# Equus caballus OTUD6B (OTU domain containing 6B)

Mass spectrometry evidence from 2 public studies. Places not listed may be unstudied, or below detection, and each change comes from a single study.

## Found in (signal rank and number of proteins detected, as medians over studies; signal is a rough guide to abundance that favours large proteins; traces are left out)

  superficial digital flexor tendon [#2400 of 4600 (1 study)]
  left atrium [#2800 of 4500 (1 study)]
  right ventricle [#3100 of 4600 (1 study)]
  right atrium [#3200 of 4800 (1 study)]